HLA-B – HLA class I histocompatibility antigen, B alpha chain, Homo sapiens (entries 1 to 256 of 1024)

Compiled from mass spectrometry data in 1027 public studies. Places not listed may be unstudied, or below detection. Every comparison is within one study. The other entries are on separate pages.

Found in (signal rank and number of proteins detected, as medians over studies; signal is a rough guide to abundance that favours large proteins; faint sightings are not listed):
AGS cells  rank 44 of 5300 (3 studies, 37 to 3100)
SU.86.86 cells  rank 84 of 7900 (1 study)
CD8+ T cell clones  rank 55 of 2800 (1 study)
SCC-25 cells  rank 63 of 3300 (1 study)
CD8+ CAR-T cells  rank 110 of 6400 (1 study)
Ewing sarcoma cells  rank 140 of 7300 (1 study)
H226 cells  rank 110 of 3100 (1 study)
naive B cells  rank 120 of 3300 (2 studies, 90 to 150)
oral squamous cell carcinoma  rank 160 of 4600 (1 study)
AMO-1 cells  rank 170 of 5300 (1 study)
T cells  rank 150 of 3700 (7 studies, 45 to 1800)
LP-1 cells  rank 220 of 8100 (1 study)
RPMI-8226 cells  rank 170 of 4900 (3 studies, 160 to 640)
bile duct  rank 180 of 4600 (1 study)
CD4+ CAR-T cells  rank 190 of 5100 (1 study)
LPS141 cells  rank 250 of 6600 (1 study)
DKFZ-BT66 cells  rank 250 of 5700 (1 study)
SeAx cells  rank 200 of 3500 (1 study)
macrophages  rank 210 of 3600 (2 studies, 54 to 360)
CD34+ bone marrow cells  rank 230 of 4100 (1 study)
monocyte-derived macrophages  rank 220 of 3900 (10 studies, middle half 150 to 510)
head and neck squamous cell carcinoma tumor  rank 350 of 9200 (1 study)
tonsil  rank 220 of 3600 (2 studies, 140 to 300)
monocytes  rank 210 of 3000 (3 studies, 160 to 1500)
CaOV3 cells  rank 270 of 5000 (1 study)
CD8+ T cells  rank 180 of 2400 (4 studies, 78 to 310)
osteoblasts  rank 330 of 7100 (1 study)
AML cells  rank 290 of 5400 (2 studies, 220 to 360)
HGEK-16 gingival keratinocytes (Homo sapiens with Aggregatibacter aphrophilus)  rank 230 of 3300 (1 study)
HFE145 cells  rank 200 of 2400 (1 study)
HGEK-16 gingival keratinocytes (Homo sapiens with Aggregatibacter actinomycetemcomitans)  rank 250 of 3300 (1 study)
CD4+ T cells  rank 320 of 5200 (4 studies, 98 to 510)
HGEK-16 gingival keratinocytes (Homo sapiens with Aggregatibacter aphrophilus with Aggregatibacter actinomycetemcomitans)  rank 260 of 3300 (1 study)
bone marrow  rank 300 of 3800 (2 studies, 280 to 320)
platelets  rank 270 of 3100 (7 studies, 140 to 1900)
colon goblet cells  rank 400 of 6800 (1 study)
gastric tumor tissue immune cells  rank 200 of 1600 (1 study)
memory T cells  rank 370 of 5500 (1 study)
pancreatic cancer cell lines  rank 290 of 3500 (1 study)
intestine  rank 240 of 2400 (2 studies, 200 to 280)
AML blasts  rank 380 of 5800 (2 studies, 200 to 560)
spleen  rank 280 of 3200 (1 study)
epidermal keratinocytes  rank 280 of 2900 (3 studies, 120 to 540)
C-28/I2 cells  rank 320 of 3800 (1 study)
OPM-2 cells  rank 470 of 8100 (1 study)
H4 cells  rank 380 of 5100 (1 study)
dermis  rank 260 of 2500 (2 studies, 64 to 470)
KGN cells  rank 340 of 4100 (3 studies, 160 to 420)
meibomian gland carcinoma cells  rank 340 of 3800 (1 study)
HGEK-16 gingival keratinocytes  rank 310 of 3100 (1 study)
EGI-1 cells  rank 440 of 5800 (1 study)
C1R cells  rank 280 of 2200 (1 study)
SD-1 cells  rank 460 of 5700 (1 study)
melanoma  rank 520 of 7300 (3 studies, 240 to 5000)
mobilized peripheral blood CD34+ cells  rank 560 of 8300 (1 study)
SET-2 cells  rank 480 of 5900 (1 study)
CD3+ T cells  rank 350 of 3100 (1 study)
peripheral blood AML blasts  rank 480 of 5500 (1 study)
endothelial cells  rank 430 of 4300 (1 study)
THP-1 cells (Homo sapiens with Mycobacterium marinum)  rank 360 of 3100 (1 study)
SCaBER cells  rank 500 of 5400 (1 study)
colorectal adenoma  rank 500 of 5200 (2 studies, 370 to 630)
HEL cells  rank 520 of 5500 (1 study)
peripheral blood leukemia cells  rank 530 of 5600 (3 studies, 400 to 560)
PL45 cells  rank 360 of 2500 (1 study)
granulosa cells  rank 460 of 4000 (4 studies, 220 to 1400)
circulating osteoprogenitor cells  rank 400 of 2900 (1 study)
hCMEC/D3 cells  rank 560 of 5500 (2 studies, 230 to 880)
KKU-100 cells  rank 85 of 130 (1 study)
LX-2 cells  rank 650 of 7300 (2 studies, 180 to 1100)
umbilical cord blood  rank 360 of 2200 (1 study)
naive T cells  rank 580 of 5400 (1 study)
KYSE-270 cells  rank 720 of 8300 (1 study)
glomeruli  rank 220 of 790 (5 studies, 93 to 350)
MFM223 and MDA-MB-231 cells  rank 670 of 6900 (1 study)
alveoli  rank 310 of 1400 (1 study)
SK-HEP-1 cells  rank 500 of 3600 (1 study)
RPTEC/TERT1 cells  rank 490 of 3300 (2 studies, 280 to 700)
pancreatic tumor epithelium  rank 480 of 3200 (1 study)
epithelium overlying fibroblastic foci  rank 430 of 2500 (1 study)
cytotrophoblast progenitor cells  rank 460 of 2900 (1 study)
leukemic stem/progenitor cells  rank 760 of 7800 (1 study)
regulatory T cells  rank 480 of 3100 (1 study)
intermediate monocytes  rank 560 of 4100 (1 study)
chronic lymphocytic leukemia cells  rank 530 of 3600 (2 studies, 420 to 650)
HSB-2 cells  rank 510 of 3300 (1 study)
menstrual blood-derived mesenchymal stem cells  rank 320 of 1300 (1 study)
KBM-7 cells  rank 780 of 7500 (1 study)
temporal artery  rank 580 of 4200 (1 study)
melanoma tumor  rank 470 of 2700 (1 study)
jejunal mucosa  rank 720 of 6400 (1 study)
urinary bladder  rank 510 of 3100 (2 studies, 370 to 650)
SW1990 cells  rank 780 of 7000 (1 study)
HFF-1 cells (Homo sapiens with Human betaherpesvirus 5)  rank 660 of 5100 (1 study)
thoracic aorta  rank 770 of 6800 (1 study)
ABC-1 cells  rank 540 of 3300 (1 study)
olfactory mucosa  rank 540 of 3300 (1 study)
activated CD4+ T cells  rank 560 of 3400 (1 study)
3D bone model  rank 560 of 3300 (1 study)
glomerulus  rank 390 of 1600 (6 studies, 260 to 1700)
PEO1 cells  rank 770 of 6300 (1 study)
glioma stem cells  rank 820 of 7000 (3 studies, 390 to 5000)
keratinocytes  rank 640 of 4300 (3 studies, 440 to 1500)
cerebral thrombus  rank 220 of 530 (1 study)
T-ALL cells  rank 450 of 2100 (1 study)
HMC3 cells  rank 880 of 8200 (1 study)
COR-L24 cells  rank 900 of 8500 (1 study)
umbilical vein endothelial cells  rank 750 of 5900 (3 studies, 450 to 3700)
SCC61 cells  rank 560 of 3300 (1 study)
sonicate fluid  rank 520 of 2700 (1 study)
lung  rank 510 of 2600 (7 studies, 180 to 1200)
transplanted colon organoids  rank 680 of 4700 (1 study)
epidermis  rank 490 of 2400 (2 studies, 90 to 900)
oral squamous cell carcinoma tissue  rank 420 of 1700 (1 study)
H1299 cells  rank 870 of 7300 (3 studies, 630 to 1900)
SKM-1 cells  rank 800 of 6000 (1 study)
rectal cancer  rank 650 of 4000 (1 study)
lung tumor  rank 710 of 4700 (5 studies, 93 to 1700)
ACHN cells  rank 610 of 3400 (1 study)
aortic valve  rank 650 of 3800 (1 study)
bronchoalveolar lavage fluid  rank 450 of 1800 (3 studies, 410 to 1300)
gastric tumor tissue  rank 410 of 1500 (1 study)
duodenum  rank 390 of 1300 (2 studies, 160 to 620)
HSMM-C3 cells  rank 700 of 4100 (1 study)
KMS-34 cells  rank 740 of 4700 (1 study)
H1975 cells  rank 610 of 3000 (1 study)
high-grade glioma  rank 650 of 3500 (2 studies, 590 to 720)
OSU-CLL cells  rank 320 of 840 (1 study)
tumor-associated macrophages  rank 780 of 4700 (2 studies, 220 to 1300)
conventional CD4+ T cells  rank 630 of 3000 (1 study)
AC16 cells  rank 930 of 6500 (2 studies, 830 to 1000)
ReN-derived astrocytes  rank 560 of 2300 (1 study)
occipital artery  rank 750 of 4200 (1 study)
colon submucosa/wall  rank 640 of 3000 (1 study)
skin tumor  rank 940 of 6500 (1 study)
blood platelets  rank 660 of 3200 (3 studies, 200 to 2200)
Ramos cells  rank 780 of 4500 (5 studies, 380 to 3500)
trophectoderm stem cells  rank 640 of 3000 (1 study)
glioblastoma stem cells  rank 630 of 2900 (2 studies, 390 to 870)
femoral artery  rank 710 of 3600 (1 study)
vertebral bone marrow  rank 330 of 760 (1 study)
blood  rank 690 of 3400 (1 study)
HCC1937 cells  rank 760 of 4100 (1 study)
exocrine pancreas  rank 910 of 5800 (2 studies, 670 to 1100)
bone marrow stromal stem cells  rank 730 of 3700 (1 study)
lung alveoli  rank 490 of 1700 (1 study)
OCI-AML2 cells  rank 940 of 6100 (1 study)
CD34+ hematopoietic stem/progenitor cells  rank 1000 of 7000 (1 study)
JeKo-1 cells  rank 900 of 5500 (1 study)
THP-1 cells  rank 820 of 4600 (16 studies, middle half 570 to 1500)
skin fibroblasts  rank 780 of 4100 (7 studies, 380 to 2400)
peripheral blood mononuclear cells  rank 950 of 5900 (5 studies, 130 to 2800)
MOLM-13 cells  rank 940 of 5800 (3 studies, 320 to 2000)
hTERT-BJ-5ta fibroblasts  rank 600 of 2300 (1 study)
epiretinal membrane  rank 420 of 1200 (1 study)
thrombus  rank 430 of 1200 (1 study)
pancreatic neuroendocrine neoplasm  rank 1000 of 7000 (1 study)
skin  rank 700 of 3200 (8 studies, middle half 480 to 1200)
CHLA-266 cells  rank 660 of 2700 (1 study)
pericytes (Homo sapiens with Severe acute respiratory syndrome coronavirus 2)  rank 1000 of 6500 (1 study)
DKFZ-BT40 cells  rank 960 of 5600 (1 study)
Tig120 fibroblasts  rank 760 of 3500 (1 study)
gastric tumor stroma  rank 510 of 1500 (1 study)
KG-1a cells  rank 1000 of 6000 (1 study)
breast tumor  rank 840 of 4100 (7 studies, 54 to 910)
honeycomb cyst airway  rank 780 of 3500 (1 study)
SEM cells  rank 1200 of 8100 (1 study)
iPSC-derived macrophages  rank 900 of 4500 (4 studies, 220 to 1500)
MV4-11 cells  rank 1100 of 6700 (5 studies, 470 to 3300)
patient-derived tumoroids  rank 1100 of 6600 (1 study)
lung fibroblasts on scaffold  rank 270 of 390 (1 study)
enteroids  rank 1100 of 6300 (1 study)
ovarian tumor  rank 1200 of 7300 (3 studies, 690 to 1700)
PEER cells  rank 790 of 3400 (1 study)
induced regulatory T cells  rank 810 of 3500 (1 study)
Mono-Mac-6 cells  rank 1100 of 6000 (1 study)
MM.1S cells  rank 1000 of 5400 (7 studies, 140 to 1900)
lung adenocarcinoma cells  rank 1200 of 7100 (2 studies, 360 to 2000)
H1944 cells  rank 710 of 2700 (1 study)
tear fluid  rank 760 of 3000 (3 studies, 540 to 2300)
cholangiocytes  rank 1200 of 7500 (1 study)
pericytes (Homo sapiens with Human immunodeficiency virus 1 with Severe acute respiratory syndrome coronavirus 2)  rank 1100 of 6500 (1 study)
feces (microbial community with Homo sapiens)  rank 560 of 1600 (1 study)
skin-derived mast cells  rank 900 of 4100 (1 study)
colon  rank 950 of 4400 (5 studies, 800 to 3300)
pancreatic tumor stroma  rank 620 of 1900 (1 study)
meningioma  rank 300 of 450 (1 study)
podocytes  rank 740 of 2700 (2 studies, 520 to 970)
A431/CCKBR cells  rank 860 of 3500 (1 study)
thyroid gland  rank 920 of 4000 (3 studies, 690 to 1800)
OCI-AML5 cells  rank 1100 of 5900 (1 study)
red blood cells  rank 340 of 520 (2 studies, 300 to 370)
SIG-M5 cells  rank 1100 of 5800 (1 study)
acute myeloid leukemia cells  rank 970 of 4300 (1 study)
astrocytes  rank 940 of 4000 (3 studies, 650 to 2000)
Ishikawa cells  rank 930 of 3900 (1 study)
EOL-1 cells  rank 1100 of 5900 (1 study)
primary hepatocytes  rank 1100 of 5400 (2 studies, 850 to 1300)
PLB-985 cells  rank 1100 of 5900 (1 study)
monocyte-derived dendritic cells  rank 690 of 2100 (1 study)
bone marrow mesenchymal stem cells  rank 800 of 2900 (2 studies, 190 to 1400)
thymus  rank 830 of 3100 (1 study)
A431 cells  rank 1200 of 6200 (4 studies, 610 to 2600)
dermal fibroblasts  rank 1200 of 5700 (8 studies, middle half 660 to 1400)
kidney  rank 830 of 3000 (5 studies, 400 to 1800)
pancreatic ductal adenocarcinoma cells  rank 580 of 1400 (1 study)
A2780 cells  rank 1100 of 4900 (3 studies, 680 to 2600)
iris  rank 800 of 2800 (1 study)
craniopharyngioma  rank 920 of 3600 (1 study)
pancreatic stroma  rank 1100 of 5300 (1 study)
SK-OV-3 cells  rank 960 of 3900 (5 studies, 590 to 1400)
mature scar  rank 580 of 1400 (1 study)
Hs 766T cells  rank 810 of 2700 (1 study)
MOLT-16 cells  rank 900 of 3400 (1 study)
lymphoblastoid cells  rank 940 of 3600 (2 studies, 460 to 1400)
decidua  rank 680 of 1900 (1 study)
epidermis of skin equivalent  rank 950 of 3700 (1 study)
esophagus  rank 930 of 3400 (5 studies, 610 to 1000)
pancreatic tumor  rank 1100 of 5100 (4 studies, 300 to 3300)
T2 cells  rank 1100 of 4700 (1 study)
chorionic villi  rank 620 of 1500 (1 study)
HL-60 cells  rank 720 of 2000 (3 studies, 250 to 780)
NCI-H1975 cells  rank 1200 of 5500 (2 studies, 820 to 1600)
jejunal enteroids  rank 1300 of 6700 (1 study)
B cells  rank 1100 of 4400 (2 studies, 100 to 2100)
lung airway cells  rank 630 of 1500 (1 study)
uterine fluid  rank 800 of 2400 (1 study)
skeletal muscle fibers  rank 800 of 2400 (3 studies, 360 to 1500)
jejunal enterocytes  rank 1300 of 6200 (1 study)
sural nerve  rank 500 of 920 (1 study)
ileal surface epithelium  rank 530 of 1100 (1 study)
endothelial colony forming cells  rank 1500 of 8300 (1 study)
peripheral blood leukocytes  rank 1000 of 4100 (1 study)
abdominal aorta  rank 400 of 600 (1 study)
PL-21 cells  rank 1300 of 5700 (1 study)
ARPE-19 cells  rank 1300 of 6600 (2 studies, 390 to 2300)
HLE-B3 cells  rank 1100 of 4600 (1 study)
metastatic pancreatic ductal adenocarcinoma tumor  rank 1400 of 7000 (1 study)
lymphoma cell lines  rank 1600 of 9100 (1 study)
blood plasma  rank 440 of 670 (5 studies, 280 to 580)
PC-3 cells  rank 1400 of 6400 (5 studies, 890 to 2700)
colon organoids  rank 1500 of 7500 (1 study)
MCF7-TR cells  rank 950 of 3100 (1 study)
HSC-6 cells  rank 970 of 3200 (1 study)
HCC38 cells  rank 530 of 960 (1 study)
hepatocyte spheroids  rank 960 of 3100 (2 studies, 460 to 1500)
ovary  rank 1000 of 3600 (2 studies, 830 to 1200)
Capan-2 cells  rank 1200 of 4900 (1 study)
fibroblastic foci  rank 770 of 2000 (2 studies, 750 to 790)
cardiac microtissue  rank 990 of 3300 (1 study)
HK-2 cells (Homo sapiens with Severe acute respiratory syndrome coronavirus 2)  rank 1100 of 4300 (1 study)
glioblastoma  rank 1100 of 4300 (4 studies, 180 to 1600)
stratum corneum  rank 1000 of 3500 (1 study)
SK-MEL-147 cells  rank 1600 of 8000 (1 study)
alveolar type 2 epithelial cells  rank 890 of 2600 (1 study)
intracellular in epithelial cells (Pseudomonas aeruginosa with Homo sapiens)  rank 1100 of 4200 (1 study)